Ubiquitin carboxyl-terminal hydrolase 34 (USP34), Homo sapiens (entries 1 to 190 of 381)

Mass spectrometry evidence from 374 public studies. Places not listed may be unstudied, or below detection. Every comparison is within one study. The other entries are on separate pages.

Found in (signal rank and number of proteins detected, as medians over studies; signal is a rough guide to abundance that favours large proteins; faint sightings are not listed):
  LS174T cells	rank 390 of 6000 (1 study)
  D283 Med cells	rank 610 of 9600 (1 study)
  RCC4 cells	rank 520 of 6300 (1 study)
  NCI-H929 cells	rank 930 of 8500 (1 study)
  OCI-Ly1 cells	rank 940 of 7900 (1 study)
  NALM-6 cells	rank 980 of 8100 (1 study)
  KBM-7 cells	rank 1100 of 7500 (1 study)
  JJN-3 cells	rank 1300 of 8400 (1 study)
  LM2 cells	rank 1400 of 7400 (1 study)
  cervical squamous cell carcinoma cells	rank 1400 of 6300 (1 study)
  A549 cells (Homo sapiens with Simian adenovirus Y25 with Severe acute respiratory syndrome coronavirus 2)	rank 1400 of 6400 (1 study)
  kidney tubular epithelial cells	rank 1900 of 9200 (1 study)
  A549 cells (Homo sapiens with Human adenovirus C serotype 5)	rank 1500 of 5600 (1 study)
  testis	rank 1500 of 5700 (1 study)
  TEX cells	rank 1700 of 6800 (1 study)
  RC-K8 cells	rank 1800 of 7800 (1 study)
  SW1990 cells	rank 1800 of 7000 (1 study)
  ovarian clear cell carcinoma cells	rank 1700 of 6100 (1 study)
  Caco-2 cells	rank 1900 of 7100 (2 studies, 560 to 3200)
  AMO-1 cells	rank 1700 of 5300 (1 study)
  BT-20 cells	rank 2200 of 8100 (1 study)
  SNU-C5 cells (Homo sapiens with Escherichia coli)	rank 2300 of 9100 (1 study)
  TIG-3 cells	rank 2000 of 6700 (1 study)
  1321N1 cells	rank 2500 of 11000 (1 study)
  SNU-C5 cells	rank 2300 of 8000 (1 study)
  LS180 cells	rank 2700 of 11000 (1 study)
  trophectoderm-like cells	rank 2500 of 8600 (1 study)
  fibroblasts (Homo sapiens with Murine respirovirus)	rank 2400 of 7300 (1 study)
  ARPE-19 cells	rank 2200 of 6600 (2 studies, 1800 to 2700)
  cancer cell lines	rank 2300 of 6600 (1 study)
  THP-1 macrophages (Homo sapiens with Vaccinia virus)	rank 2400 of 7200 (1 study)
  renal proximal tubular epithelial cells (Homo sapiens with BK polyomavirus)	rank 2500 of 7500 (1 study)
  HFFF-TERT fibroblasts (Homo sapiens with human cytomegalovirus)	rank 2400 of 7300 (1 study)
  renal proximal tubular epithelial cells	rank 2500 of 7500 (1 study)
  A549 cells (Homo sapiens with Influenza B virus)	rank 2100 of 5300 (1 study)
  MDA-MB-231-LM2 cells	rank 2200 of 5600 (1 study)
  placenta barrier model	rank 2500 of 7000 (1 study)
  cultured breast cell line	rank 2500 of 6900 (1 study)
  HT-1080 cells	rank 2700 of 8500 (2 studies)
  fibroblasts (Homo sapiens with Human betaherpesvirus 5)	rank 2500 of 6900 (1 study)
  HEL92.1.7 cells	rank 2300 of 5800 (1 study)
  A549 cells (Homo sapiens with Influenza A virus)	rank 2800 of 8600 (3 studies, 1400 to 3700)
  KG-1a cells	rank 2400 of 6000 (1 study)
  NB1 cells	rank 2800 of 8300 (2 studies, 1400 to 4200)
  cerebral organoids	rank 2100 of 4800 (2 studies, 1100 to 3100)
  embryonic stem cells	rank 3000 of 9300 (2 studies, 2400 to 3600)
  heart left ventricle	rank 2000 of 4000 (2 studies, 820 to 3100)
  fibroblasts (Homo sapiens with human cytomegalovirus)	rank 2500 of 6600 (1 study)
  A549 cells	rank 2600 of 7100 (16 studies, middle half 2400 to 3600)
  RKO cells	rank 2600 of 7000 (3 studies, 2300 to 4100)
  dermal fibroblasts	rank 2400 of 5800 (2 studies, 1200 to 3600)
  K029A cells	rank 2600 of 6600 (1 study)
  SET-2 cells	rank 2400 of 5900 (1 study)
  1BR3-hTERT cells	rank 2800 of 7400 (1 study)
  Burkitt lymphoma tumor	rank 2300 of 4900 (1 study)
  OCI-AML3 cells	rank 2500 of 6000 (1 study)
  cerebellum	rank 2000 of 3900 (1 study)
  embryoid bodies	rank 2800 of 7200 (1 study)
  Ramos cells	rank 2400 of 5500 (4 studies, 1800 to 3200)
  iPSC-derived neural cells	rank 3000 of 8300 (1 study)
  MIA PaCa-2 cells	rank 2700 of 6500 (6 studies, 1000 to 4700)
  MDA-MB-468 cells	rank 2600 of 6200 (4 studies, 2000 to 3700)
  LNCaP AI cells	rank 2700 of 6700 (1 study)
  SCaBER cells	rank 2400 of 5400 (1 study)
  A673 cells	rank 2600 of 6300 (1 study)
  A549-hACE2 cells	rank 2700 of 6700 (1 study)
  MEG-01 cells	rank 2900 of 7400 (1 study)
  skin	rank 2000 of 3400 (1 study)
  Mast97 cells	rank 3100 of 8700 (1 study)
  A549-hACE2 cells (Homo sapiens with Severe acute respiratory syndrome coronavirus 2)	rank 2700 of 6700 (1 study)
  cancer-associated fibroblasts	rank 2800 of 6700 (2 studies, 2700 to 2800)
  HepG2 cells	rank 2900 of 7200 (15 studies, middle half 2100 to 3800)
  OCI-AML2 cells	rank 2700 of 6100 (1 study)
  MM.1S cells	rank 2800 of 6400 (4 studies, 1400 to 4600)
  SK-MEL-28 cells	rank 3600 of 11000 (1 study)
  patient-derived tumoroids	rank 2800 of 6600 (1 study)
  SK-BR-3 cells	rank 2600 of 5600 (1 study)
  Hep3B2.1-7 cells	rank 2900 of 6600 (1 study)
  urothelial cells	rank 3100 of 7500 (1 study)
  MDA-MB-231 cells	rank 3000 of 7000 (9 studies, middle half 2100 to 3700)
  urothelial cells (Homo sapiens with BK polyomavirus)	rank 3100 of 7500 (1 study)
  H1792 cells	rank 1900 of 2900 (1 study)
  NB4 cells	rank 2800 of 6000 (1 study)
  HFFF-TERT fibroblasts (Homo sapiens with Human betaherpesvirus 5)	rank 3000 of 7000 (2 studies, 2300 to 3700)
  SK-MEL-2 cells	rank 3300 of 8000 (1 study)
  colorectal cancer organoids	rank 2500 of 4600 (2 studies, 820 to 4200)
  bone marrow mesenchymal stem cells	rank 3100 of 7100 (1 study)
  giant cell tumor of bone cells	rank 3100 of 7000 (1 study)
  mesangial cells	rank 3100 of 6800 (1 study)
  SaOS-2 cells	rank 3100 of 7000 (1 study)
  OV81.2 cells	rank 3200 of 7200 (1 study)
  TT cells	rank 3400 of 8100 (1 study)
  fibroblasts	rank 3200 of 7300 (3 studies, 2400 to 5300)
  lentoid bodies	rank 3500 of 8700 (1 study)
  kidney organoids	rank 2200 of 3500 (1 study)
  Jurkat cells	rank 3200 of 7100 (8 studies, middle half 2500 to 4400)
  iPSC-derived neuronal cells	rank 3300 of 7600 (1 study)
  U2OS cells	rank 3200 of 7000 (10 studies, middle half 2000 to 4400)
  Caco-2 cells (Homo sapiens with Severe acute respiratory syndrome coronavirus 2)	rank 3200 of 7400 (1 study)
  EOL-1 cells	rank 2900 of 5900 (1 study)
  dermal microvascular endothelial cells	rank 3100 of 6500 (1 study)
  UT-7 cells	rank 2900 of 5900 (1 study)
  Ewing sarcoma xenograft tumors (Homo sapiens with Mus musculus)	rank 2900 of 5600 (1 study)
  PSN1 cells	rank 3600 of 8900 (1 study)
  KYSE-270 cells	rank 3500 of 8300 (1 study)
  MAST109 cells	rank 3600 of 8700 (1 study)
  HL-60 cells	rank 2900 of 5800 (2 studies, 2700 to 3200)
  SK-MEL-147 cells	rank 3400 of 8000 (1 study)
  VCaP cells	rank 3200 of 7100 (1 study)
  Calu-3 cells (Homo sapiens with Severe acute respiratory syndrome coronavirus 2)	rank 3300 of 7400 (3 studies, 3100 to 4600)
  SU.86.86 cells	rank 3400 of 7900 (1 study)
  foreskin fibroblasts	rank 3300 of 7200 (1 study)
  T47D cells	rank 3100 of 6200 (2 studies, 2400 to 3700)
  MelJuso cells	rank 2300 of 3400 (1 study)
  lymphoma cell lines	rank 3700 of 9100 (1 study)
  Panc 10.05 cells	rank 2900 of 5500 (1 study)
  iPSC-derived midbrain progenitor cells	rank 3200 of 6700 (1 study)
  22Rv1 cells	rank 3200 of 6300 (2 studies, 2700 to 3600)
  HPAC cells	rank 3100 of 6100 (1 study)
  MCF7 cells	rank 3300 of 6900 (13 studies, middle half 2200 to 3700)
  HEK293 cells	rank 3600 of 7900 (16 studies, middle half 2800 to 4700)
  SNU-423 cells	rank 3300 of 6600 (1 study)
  SUM159PT cells	rank 3300 of 6400 (3 studies, 2200 to 4100)
  HCCLM3 cells	rank 3100 of 5800 (1 study)
  HT-29 cells	rank 3700 of 8300 (4 studies, 2300 to 5100)
  Kasumi-1 cells	rank 2900 of 5200 (2 studies, 2800 to 3100)
  MM6 cells	rank 3100 of 5900 (1 study)
  COR-L24 cells	rank 3800 of 8500 (1 study)
  Merkel cell carcinoma xenograft tumor (Homo sapiens with Mus musculus)	rank 4200 of 11000 (1 study)
  WaGa cells (Homo sapiens with Merkel cell polyomavirus)	rank 2700 of 4200 (1 study)
  hTERT RPE-1 cells	rank 3600 of 7800 (2 studies, 2200 to 5100)
  KG-1 cells	rank 3200 of 6000 (1 study)
  osteosarcoma cells	rank 3500 of 7100 (1 study)
  JeKo-1 cells	rank 3100 of 5500 (1 study)
  RS4;11 cells	rank 3200 of 5800 (1 study)
  melanoma cells	rank 3600 of 7400 (1 study)
  A375R cells	rank 3200 of 5600 (1 study)
  Mono-Mac-6 cells	rank 3300 of 6000 (1 study)
  KCNR cells	rank 3900 of 8700 (1 study)
  QBI-293 cells	rank 3500 of 7000 (1 study)
  BLM cells	rank 3700 of 7700 (1 study)
  MOLM-13 cells	rank 3700 of 7600 (2 studies, 2700 to 4700)
  osteoblasts	rank 3600 of 7100 (1 study)
  SIG-M5 cells	rank 3300 of 5800 (1 study)
  SKM-1 cells	rank 3300 of 6000 (1 study)
  N/TERT-1 keratinocytes	rank 3600 of 6900 (1 study)
  cultured cancer cells	rank 3900 of 8300 (1 study)
  intestinal epithelial cell monolayers	rank 3200 of 5500 (1 study)
  iPSC-derived retinal pigment epithelium	rank 3700 of 7600 (1 study)
  U-937 cells	rank 3400 of 6400 (3 studies, 3400 to 4100)
  Hs 578T cells	rank 3200 of 5600 (2 studies, 2600 to 3900)
  A375 cells	rank 3400 of 6100 (9 studies, middle half 3100 to 3800)
  mesenchymal stem cells	rank 3600 of 6900 (2 studies, 2500 to 4800)
  WM239A cells	rank 3700 of 7200 (1 study)
  BT-474 cells	rank 3400 of 6100 (3 studies, 2100 to 4700)
  HCT116 cells	rank 3700 of 7000 (14 studies, middle half 3000 to 4200)
  K562 cells	rank 3700 of 7000 (15 studies, middle half 2400 to 4000)
  LM3 cells	rank 3200 of 5300 (1 study)
  Calu-3 cells	rank 3800 of 7400 (2 studies, 3100 to 4600)
  SH-SY5Y cells	rank 4100 of 8400 (9 studies, middle half 3300 to 4400)
  ME-1 cells	rank 3400 of 5800 (1 study)
  HAP1 cells	rank 3800 of 7200 (8 studies, middle half 3600 to 4300)
  HaCaT cells (Homo sapiens with Human alphaherpesvirus 1)	rank 3400 of 5800 (1 study)
  HEK293T cells	rank 3900 of 7300 (16 studies, middle half 3200 to 4400)
  MOLT-4 cells	rank 3500 of 6100 (1 study)
  T-ALL cells	rank 3900 of 7500 (1 study)
  293T cells	rank 4000 of 7600 (1 study)
  NCI-H1975 cells	rank 4100 of 7900 (1 study)
  SW620 cells	rank 4000 of 7900 (1 study)
  ML-2 cells	rank 3500 of 5800 (1 study)
  Huh7 cells	rank 4000 of 7600 (3 studies, 1900 to 4100)
  HaCaT cells	rank 4200 of 8400 (3 studies, 3400 to 5200)
  T-REx-293 cells	rank 3300 of 5200 (1 study)
  HepAD38 cells	rank 3100 of 4400 (1 study)
  MV4-11 cells	rank 4100 of 7700 (2 studies, 3200 to 4900)
  293T cells (Homo sapiens with Severe acute respiratory syndrome coronavirus 2)	rank 4000 of 7600 (1 study)
  AsPC-1 cells	rank 3800 of 6700 (1 study)
  DU145 cells	rank 3700 of 6200 (2 studies, 3100 to 4300)
  valve interstitial cells	rank 4100 of 7600 (1 study)
  Ishikawa cells	rank 3900 of 6800 (1 study)
  Huh7 cells (Homo sapiens with Severe acute respiratory syndrome coronavirus 2)	rank 4100 of 7600 (1 study)
  glioblastoma cells	rank 4400 of 8700 (2 studies, 2600 to 6100)
  HMC3 cells	rank 4300 of 8200 (1 study)
  BT-549 cells	rank 4000 of 7200 (2 studies, 4000 to 4100)
  iPSC-derived cardiac cells	rank 3900 of 6800 (1 study)
  THP-1 cells	rank 3700 of 6100 (3 studies, 2800 to 4200)
  cardiac organoids	rank 3900 of 6600 (1 study)
  MEL202 R625G-DEG cells	rank 4200 of 7900 (1 study)
  Huh7 cells (Homo sapiens with MERS coronavirus)	rank 4000 of 6900 (1 study)
  OVCAR-8 cells	rank 3800 of 6300 (2 studies, 3600 to 4100)